Staphylococcus aureus trmFO – Methylenetetrahydrofolate--tRNA-(uracil-5-)-methyltransferase TrmFO [Q2FZ31]

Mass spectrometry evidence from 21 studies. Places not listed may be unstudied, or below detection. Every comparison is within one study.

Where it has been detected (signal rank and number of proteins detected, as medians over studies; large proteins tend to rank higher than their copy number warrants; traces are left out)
• cultured cells  #410 of 1400 (19 studies, middle half 270 to 470)

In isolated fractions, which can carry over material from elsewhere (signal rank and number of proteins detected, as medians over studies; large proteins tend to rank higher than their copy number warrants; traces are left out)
• cultured cells, culture medium  #290 of 1400 (1 study)

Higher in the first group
• monensin-resistant mutant 3 vs susceptible parent strain [Staphylococcus aureus USA300 JE2 strains grown in Mueller-Hinton broth]: 1.4-fold (n=2)
• growth on bovine serum vs growth on BHI [Staphylococcus aureus JE2 (MRSA) cultures grown on agar]: 1.9-fold (n=5)
• growth in milk vs growth on BHI [Staphylococcus aureus JE2 (MRSA) cultures grown on agar]: 1.9-fold (n=5)
• TiO2 nanotube surface vs plain 3D-printed titanium surface [Staphylococcus aureus NCTC 8325 bacteria adhered to 3D-printed Ti-6Al-4V ELI surfaces for 8 h]: 1.5-fold (n=3)

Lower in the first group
• A549 cell infection environment vs TSB medium [ciprofloxacin-sensitive Staphylococcus aureus (strain NCTC 8325 background)]: 1.6-fold (n=3)
• 16 h vs 3 h of growth [cells of Staphylococcus aureus USA300 LAC grown in TSB]: 2-fold (n=4)
• 6 h vs 3 h of growth [secreted proteins from Staphylococcus aureus USA300 LAC cultures grown in TSB]: 1.8-fold (n=4)
• 16 h vs 3 h of growth [secreted proteins from Staphylococcus aureus USA300 LAC cultures grown in TSB]: 4.1-fold (n=4)

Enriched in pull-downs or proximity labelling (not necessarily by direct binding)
• ABP4 probe (2 uM) vs DMSO [activity-based probe pull-downs from Staphylococcus aureus cells]: 2-fold (n=3)
• ABP4 probe (5 uM) vs DMSO [activity-based probe pull-downs from Staphylococcus aureus cells]: 2-fold (n=3)